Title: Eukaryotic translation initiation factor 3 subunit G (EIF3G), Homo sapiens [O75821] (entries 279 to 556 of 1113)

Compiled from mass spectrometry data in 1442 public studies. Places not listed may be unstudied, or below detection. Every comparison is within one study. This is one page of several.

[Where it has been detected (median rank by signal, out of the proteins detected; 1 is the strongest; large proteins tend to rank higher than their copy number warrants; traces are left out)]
  SUP-T1 cells — rank 550 of 2700 (2 studies, 460 to 640)
  HFF-1 cells — rank 730 of 4700 (4 studies, 410 to 950)
  Huh7 cells (Homo sapiens with MERS coronavirus) — rank 880 of 6900 (1 study)
  SK-N-SH cells (Homo sapiens with Japanese encephalitis virus) — rank 600 of 3200 (1 study)
  Expi293F cells — rank 620 of 3400 (1 study)
  mesenchymal stem cells — rank 740 of 4800 (4 studies, 500 to 790)
  stem cell-derived islets — rank 730 of 4700 (1 study)
  Hep3B2.1-7 cells — rank 870 of 6600 (1 study)
  CCRF-CEM cells — rank 640 of 3600 (1 study)
  embryonic stem cells — rank 900 of 7100 (6 studies, 700 to 1700)
  BT-474 cells — rank 820 of 5800 (4 studies, 540 to 2600)
  skin fibroblasts — rank 680 of 4100 (9 studies, middle half 500 to 1100)
  Calu-3 cells — rank 930 of 7400 (2 studies, 670 to 1200)
  blastocyst — rank 820 of 5800 (1 study)
  HaCaT cells — rank 680 of 3900 (7 studies, 500 to 820)
  HBEC3-KT cells — rank 730 of 4600 (1 study)
  KGN cells — rank 690 of 4100 (3 studies, 640 to 1100)
  bronchial epithelial cells (Homo sapiens with Severe acute respiratory syndrome-related coronavirus) — rank 790 of 5400 (1 study)
  endothelial cells — rank 710 of 4300 (1 study)
  HCA2 fibroblasts — rank 480 of 2000 (1 study)
  fibroblasts (Homo sapiens with Human betaherpesvirus 5) — rank 900 of 6900 (1 study)
  fibroblasts (Homo sapiens with human cytomegalovirus) — rank 880 of 6600 (1 study)
  Mast97 cells — rank 1000 of 8700 (1 study)
  Ewing sarcoma xenograft tumors (Homo sapiens with Mus musculus) — rank 810 of 5600 (1 study)
  bronchial epithelial cells (Homo sapiens with Severe acute respiratory syndrome coronavirus 2) — rank 800 of 5400 (1 study)
  A549 cells (Homo sapiens with Severe acute respiratory syndrome coronavirus 2) — rank 700 of 4100 (4 studies, 530 to 1200)
  SK-N-SH cells (Homo sapiens with West Nile virus) — rank 620 of 3200 (1 study)
  786-O cells — rank 520 of 2200 (1 study)
  kidney endothelial cells — rank 1000 of 8500 (1 study)
  HFE cells — rank 450 of 1700 (1 study)
  HPB-ALL cells — rank 640 of 3200 (1 study)
  P12-ICHIKAWA cells — rank 640 of 3300 (1 study)
  MAST109 cells — rank 1000 of 8700 (1 study)
  CaOV3 cells — rank 790 of 5000 (1 study)
  lung endothelial cells — rank 1000 of 8500 (1 study)
  ML-2 cells — rank 850 of 5800 (1 study)
  A549 cells (Homo sapiens with Influenza B virus) — rank 820 of 5300 (1 study)
  SK-OV-3 cells — rank 660 of 3400 (6 studies, 180 to 1100)
  tumor pericytes — rank 840 of 5600 (1 study)
  retinal pigment epithelium — rank 950 of 7100 (1 study)
  SK-N-SH cells — rank 650 of 3300 (1 study)
  iPSC-derived neuronal cells — rank 980 of 7600 (1 study)
  DKFZ-BT66 cells — rank 860 of 5700 (1 study)
  neural progenitor cells — rank 710 of 4000 (6 studies, 420 to 860)
  VM-Cub-1 cells — rank 550 of 2400 (1 study)
  A431/CCKBR cells — rank 670 of 3500 (1 study)
  cardiac endothelial cells — rank 1000 of 8400 (1 study)
  liver endothelial cells — rank 1000 of 8400 (1 study)
  N/TERT keratinocytes — rank 780 of 4700 (1 study)
  ovarian clear cell carcinoma cells — rank 890 of 6100 (1 study)
  NCI-H1650 cells — rank 660 of 3300 (1 study)
  CD8+ CAR-T cells — rank 910 of 6400 (1 study)
  testis — rank 710 of 3900 (2 studies, 440 to 980)
  LN-229 cells — rank 610 of 2900 (1 study)
  PEER cells — rank 670 of 3400 (1 study)
  blood outgrowth endothelial cells — rank 1000 of 8300 (1 study)
  pheochromocytoma cells — rank 690 of 3600 (1 study)
  U2OS cells — rank 800 of 4800 (20 studies, middle half 540 to 940)
  valve interstitial cells — rank 1000 of 7600 (1 study)
  ME-1 cells — rank 880 of 5800 (1 study)
  aortic endothelial cells — rank 910 of 6100 (2 studies, 820 to 990)
  prostate cancer cells — rank 970 of 7100 (3 studies, 160 to 1700)
  KMS-34 cells — rank 790 of 4700 (1 study)
  HK-2 cells — rank 790 of 4600 (2 studies, 440 to 1100)
  Caco-2 cells (Homo sapiens with Severe acute respiratory syndrome coronavirus 2) — rank 830 of 5100 (4 studies, 810 to 850)
  THP-1 cells (Homo sapiens with Mycobacterium marinum) — rank 640 of 3100 (1 study)
  BeWo b30 cells — rank 740 of 4000 (1 study)
  MRC-5 cells (Homo sapiens with Simian adenovirus Y25 with Severe acute respiratory syndrome coronavirus 2) — rank 900 of 5900 (1 study)
  RPMI-8226 cells — rank 920 of 6200 (2 studies, 880 to 970)
  SCC-25 cells — rank 670 of 3300 (1 study)
  acute myeloid leukemia cells — rank 770 of 4300 (1 study)
  MNT-1 cells — rank 900 of 5800 (2 studies, 480 to 1300)
  C-28/I2 cells — rank 730 of 3800 (1 study)
  NCI-H838 cells — rank 660 of 3100 (1 study)
  KBM-7 cells — rank 1000 of 7500 (1 study)
  C1R cells — rank 560 of 2200 (1 study)
  coronary artery endothelial cells — rank 740 of 3900 (4 studies, 380 to 960)
  alveolar type 2 epithelial cells — rank 610 of 2600 (1 study)
  HT-29 cells — rank 1000 of 7100 (6 studies, 530 to 2100)
  ECRF24 cells — rank 690 of 3300 (1 study)
  lymphoblastoid cells — rank 720 of 3600 (2 studies, 650 to 790)
  T2 cells — rank 820 of 4700 (1 study)
  KCNR cells — rank 1100 of 8700 (1 study)
  MO3.13 cells — rank 540 of 2000 (3 studies, 320 to 660)
  HPNE cells — rank 850 of 4900 (1 study)
  SCaBER cells — rank 880 of 5400 (1 study)
  microglia — rank 1000 of 7200 (1 study)
  DLD-1 cells — rank 750 of 3800 (9 studies, middle half 550 to 840)
  T24 cells — rank 660 of 3000 (3 studies, 570 to 780)
  bone marrow mesenchymal stem cells — rank 770 of 4000 (3 studies, 430 to 860)
  trophoblast stem cells — rank 880 of 5200 (2 studies, 820 to 930)
  GAMG cells — rank 1000 of 7000 (2 studies, 600 to 1400)
  keratinocytes — rank 780 of 4100 (6 studies, 470 to 1200)
  iPSC-derived neural stem cells (Homo sapiens with Dengue virus) — rank 480 of 1500 (1 study)
  myotubes — rank 620 of 2500 (3 studies, 580 to 1200)
  SNU-423 cells — rank 1000 of 6600 (1 study)
  brain microvascular endothelial cells — rank 870 of 4900 (5 studies, 400 to 1100)
  jejunal enteroids — rank 1000 of 6700 (1 study)
  HSC-6 cells — rank 710 of 3200 (1 study)
  A549 cells (Homo sapiens with Human adenovirus C serotype 5) — rank 930 of 5600 (1 study)
  intermediate monocytes — rank 800 of 4100 (1 study)
  myoblasts — rank 650 of 2700 (2 studies, 550 to 740)
  MM.1S cells — rank 940 of 5600 (8 studies, middle half 740 to 1000)
  vertebra — rank 950 of 5700 (1 study)
  naive T cells — rank 920 of 5400 (1 study)
  olfactory mucosa — rank 720 of 3300 (1 study)
  intestinal organoid monolayers (Homo sapiens with microbial community) — rank 1000 of 6300 (1 study)
  myoblasts (Homo sapiens with Zika virus) — rank 720 of 3300 (1 study)
  QH cells — rank 750 of 3500 (1 study)
  MRC-5 cells — rank 860 of 4700 (2 studies, 740 to 990)
  pancreatic ductal adenocarcinoma cells — rank 480 of 1400 (1 study)
  THP-1 cells (Homo sapiens with Semliki Forest virus) — rank 880 of 4900 (1 study)
  MKN cells — rank 590 of 2200 (1 study)
  H460 cells — rank 870 of 4800 (2 studies, 840 to 900)
  EBC-1 cells — rank 890 of 5000 (2 studies, 720 to 1100)
  AML blasts — rank 960 of 5800 (2 studies, 710 to 1200)
  foreskin fibroblasts — rank 690 of 3000 (3 studies, 410 to 1300)
  LX-2 cells — rank 1100 of 7300 (2 studies, 850 to 1300)
  HepG2 cells — rank 970 of 5800 (21 studies, middle half 590 to 1300)
  CD4+ T cells — rank 920 of 5200 (4 studies, 740 to 2200)
  ACHN cells — rank 750 of 3400 (1 study)
  SEM cells — rank 1200 of 8100 (1 study)
  HFF-1 cells (Homo sapiens with Monkeypox virus) — rank 700 of 3000 (1 study)
  bone marrow reticulocytes — rank 530 of 1700 (1 study)
  bone marrow — rank 800 of 3800 (2 studies, 620 to 970)
  UPMD2 cells — rank 720 of 3200 (1 study)
  AGS cells — rank 930 of 5300 (3 studies, 720 to 940)
  dermal fibroblasts — rank 940 of 5300 (10 studies, middle half 470 to 1100)
  MEL202 R625G-DEG cells — rank 1200 of 7900 (1 study)
  MCF10A cells — rank 870 of 4500 (10 studies, middle half 720 to 1100)
  tumor interstitial fluid — rank 620 of 2200 (1 study)
  pancreatic cancer cell lines — rank 770 of 3500 (1 study)
  teratoma — rank 760 of 3400 (1 study)
  CD4+CCR6+ T cells — rank 920 of 5000 (1 study)
  glioblastoma stem cells — rank 760 of 3400 (1 study)
  ALL-SIL cells — rank 750 of 3300 (1 study)
  monocytes — rank 710 of 2900 (4 studies, 290 to 1100)
  H1944 cells — rank 680 of 2700 (1 study)
  breast cell lines — rank 640 of 2300 (1 study)
  BT12 cells — rank 640 of 2400 (1 study)
  H1975 cells — rank 730 of 3000 (1 study)
  SK-N-BE(2)-C cells — rank 910 of 4700 (1 study)
  MCF-7 cells — rank 900 of 4600 (33 studies, middle half 640 to 1100)
  endothelial colony forming cells — rank 1200 of 8300 (1 study)
  CD34+ bone marrow cells — rank 850 of 4100 (1 study)
  92-1 cells — rank 720 of 2900 (1 study)
  ARPE-19 cells — rank 1100 of 6600 (2 studies, 930 to 1200)
  iPSC-derived dopaminergic neurons — rank 1300 of 8800 (1 study)
  NUGC cells — rank 640 of 2200 (1 study)
  SNU-475 cells — rank 430 of 1000 (1 study)
  143B cells — rank 900 of 4500 (1 study)
  NCM460 cells — rank 490 of 1300 (1 study)
  BEAS-2B cells — rank 680 of 2500 (3 studies, 560 to 780)
  limbal epithelial stem cells — rank 860 of 4100 (1 study)
  KARPAS-45 cells — rank 780 of 3400 (1 study)
  MOLT-16 cells — rank 790 of 3400 (1 study)
  LOUCY cells — rank 820 of 3600 (1 study)
  tonsil — rank 820 of 3600 (2 studies, 570 to 1100)
  HCT-15 cells — rank 1000 of 5900 (2 studies, 830 to 1300)
  placenta — rank 620 of 2100 (2 studies, 580 to 650)
  lung tumor — rank 940 of 4700 (5 studies, 750 to 1700)
  ovarian tumor — rank 1200 of 7300 (3 studies, 1100 to 1600)
  stem cell-derived cerebral organoids — rank 1000 of 5600 (1 study)
  NB4 cells — rank 960 of 4900 (2 studies, 380 to 1500)
  A549 cells (Homo sapiens with Simian adenovirus Y25 with Severe acute respiratory syndrome coronavirus 2) — rank 1100 of 6400 (1 study)
  HFFF2 cells (Homo sapiens with Human betaherpesvirus 5) — rank 1100 of 6800 (1 study)
  medulloblastoma — rank 1200 of 7700 (2 studies, 1000 to 1400)
  IGROV1 cells — rank 990 of 5200 (1 study)
  aortic smooth muscle cells — rank 1000 of 5300 (1 study)
  SUIT-2 cells — rank 660 of 2300 (2 studies, 640 to 680)
  double-positive cells — rank 1000 of 5800 (1 study)
  Purkinje cells — rank 800 of 3400 (1 study)
  SW1710 cells — rank 690 of 2500 (1 study)
  SK-HEP-1 cells — rank 830 of 3600 (1 study)
  iPSC-derived retinal pigment epithelium — rank 1200 of 7600 (1 study)
  peripheral blood AML blasts — rank 1000 of 5500 (1 study)
  Huh-7 Lunet cells — rank 720 of 2700 (1 study)
  Caco-2 cells — rank 930 of 4500 (7 studies, 180 to 1500)
  3D bone model — rank 800 of 3300 (1 study)
  AsPC-1 cells — rank 880 of 4000 (3 studies, 790 to 1100)
  urothelial tumor cells — rank 850 of 3700 (1 study)
  skull — rank 910 of 4200 (2 studies, 620 to 1200)
  bronchial epithelial cells — rank 850 of 3600 (2 studies, 840 to 850)
  primary hepatocytes — rank 1000 of 5400 (2 studies, 810 to 1300)
  iPSC-derived neural stem cells — rank 540 of 1500 (1 study)
  pancreatic stellate cells — rank 920 of 4200 (1 study)
  transplanted colon organoids — rank 960 of 4700 (1 study)
  fibroblasts (Homo sapiens with Murine respirovirus) — rank 1200 of 7300 (1 study)
  conventional CD4+ T cells — rank 770 of 3000 (1 study)
  prostate tumor xenograft — rank 550 of 1500 (1 study)
  liver sinusoidal endothelial cells — rank 1200 of 6800 (1 study)
  PL45 cells — rank 710 of 2500 (1 study)
  pluripotent stem cell-derived neurons — rank 910 of 4100 (1 study)
  cardiac fibroblasts — rank 800 of 3200 (2 studies, 780 to 830)
  esophagus — rank 970 of 4600 (4 studies, 670 to 1200)
  rectal cancer — rank 910 of 4000 (1 study)
  reticulocytes — rank 490 of 1200 (1 study)
  A549-hACE2 cells (Homo sapiens with Severe acute respiratory syndrome coronavirus 2) — rank 1200 of 6700 (1 study)
  OMM2.3 cells — rank 830 of 3300 (1 study)
  fibroblasts — rank 1100 of 5700 (6 studies, 790 to 1500)
  LN-18 cells — rank 680 of 2300 (1 study)
  RT-112 cells — rank 730 of 2600 (2 studies, 670 to 790)
  N/TERT-1 keratinocytes — rank 1200 of 6900 (1 study)
  SW48 cells — rank 840 of 3400 (1 study)
  regulatory T cells — rank 810 of 3100 (1 study)
  VCaP cells — rank 1200 of 6300 (2 studies, 1100 to 1200)
  neural retina — rank 410 of 810 (1 study)
  iPSC-derived neurons — rank 1200 of 6800 (6 studies, 490 to 1300)
  bladder cancer cell lines — rank 1000 of 4900 (1 study)
  CD8+ T cell clones — rank 780 of 2800 (1 study)
  pleura — rank 1100 of 5500 (1 study)
  colorectal adenoma — rank 1100 of 5200 (2 studies, 940 to 1200)
  HMC3 cells — rank 1300 of 8100 (2 studies, 1200 to 1400)
  2102Ep cells — rank 830 of 3200 (1 study)
  SK-N-BE(2) cells — rank 1200 of 6600 (2 studies, 680 to 1700)
  HPDE cells — rank 740 of 2500 (1 study)
  hepatic progenitor cells — rank 860 of 3400 (1 study)
  duodenum — rank 510 of 1200 (1 study)
  bone marrow stromal cells — rank 780 of 2800 (2 studies, 740 to 830)
  PNT1A cells — rank 1100 of 5300 (1 study)
  THP-1 macrophages — rank 1000 of 4800 (9 studies, middle half 940 to 1300)
  neurons — rank 1100 of 5800 (1 study)
  WM-266-4 cells — rank 740 of 2500 (1 study)
  choroid plexus organoids — rank 1200 of 6300 (1 study)
  patient-derived tumoroids — rank 1200 of 6600 (1 study)
  mature monocyte-derived dendritic cells — rank 920 of 3800 (1 study)
  organotypic epidermis — rank 1200 of 6700 (1 study)
  UPMM3 cells — rank 850 of 3200 (1 study)
  head and neck squamous cell carcinoma tumor — rank 1400 of 9200 (1 study)
  exocrine pancreas parenchyma — rank 740 of 2500 (1 study)
  HSB-2 cells — rank 870 of 3300 (1 study)
  Caki-2 cells — rank 860 of 3300 (1 study)
  meibomian gland carcinoma cells — rank 920 of 3800 (1 study)
  midbrain organoids — rank 1000 of 4400 (2 studies, 960 to 1000)
  epithelial cells — rank 810 of 2900 (1 study)
  chorionic villus — rank 390 of 680 (1 study)
  colon goblet cells — rank 1200 of 6800 (1 study)
  embryoid bodies — rank 1300 of 7200 (1 study)
  peripheral blood leukocytes — rank 970 of 4100 (1 study)
  adipose-derived stem cells — rank 840 of 3100 (1 study)
  RPE1 cells — rank 840 of 3000 (5 studies, 260 to 1200)
  osteoblasts — rank 1300 of 7100 (1 study)
  astrocytes — rank 1100 of 4800 (2 studies, 750 to 1400)
  KURAMOCHI cells — rank 1100 of 5100 (1 study)
  colorectal tumor — rank 980 of 4000 (5 studies, 770 to 1400)
  iPSC-derived neural cells — rank 1400 of 8300 (1 study)
  pelvis — rank 1100 of 5400 (1 study)
  granulosa cells — rank 980 of 4000 (4 studies, 920 to 1200)
  A549-hACE2 cells — rank 1300 of 6700 (1 study)
  medulloblastoma tumor — rank 1400 of 8300 (1 study)
  BT-549 cells — rank 1200 of 5900 (4 studies, 800 to 1900)
  peripheral blood leukemia cells — rank 1200 of 5600 (3 studies, 900 to 1300)
  synovial fibroblasts — rank 1000 of 4100 (2 studies, 700 to 1300)
  esophageal epithelium — rank 780 of 2500 (1 study)
  C3A cells — rank 920 of 3400 (1 study)
  monocyte-derived mature dendritic cells — rank 980 of 3900 (1 study)
  CD8+ T cells — rank 800 of 2600 (3 studies, 260 to 920)
  thymus — rank 870 of 3100 (1 study)
  Huh7 cells (Homo sapiens with Poliovirus) — rank 660 of 1800 (1 study)
  breast tumor — rank 950 of 3700 (8 studies, middle half 660 to 1400)
  urothelial tumoroids — rank 980 of 3800 (1 study)
  Caki-1 cells — rank 760 of 2300 (2 studies, 640 to 870)
  HFFF2 cells — rank 1300 of 6700 (1 study)
  triple-negative breast cancer cells — rank 750 of 2300 (1 study)
  cartilage chondrocytes — rank 890 of 3100 (1 study)
  AMO-1 cells — rank 1000 of 3900 (2 studies, 830 to 1200)
  MOLT-4 cells — rank 1200 of 5600 (2 studies, 1100 to 1300)
  melanoma tumor — rank 840 of 2700 (1 study)
  activated CD4+ T cells — rank 940 of 3400 (1 study)
  CD3+ T cells — rank 900 of 3100 (1 study)
  intrahepatic cholangiocarcinoma cell lines — rank 830 of 2700 (1 study)
  Patu-T cells — rank 850 of 2800 (1 study)
  hESC-derived organoids — rank 1400 of 7200 (1 study)
  HPAF-II cells — rank 840 of 2700 (3 studies, 570 to 1100)
  low-grade serous ovarian carcinoma cell lines — rank 1200 of 5500 (1 study)
  gastric tumor tissue immune cells — rank 660 of 1600 (1 study)
  jejunal mucosa — rank 1300 of 6400 (1 study)
  mature monocyte-derived dendritic cells (Homo sapiens with human herpesvirus 1) — rank 1000 of 3800 (1 study)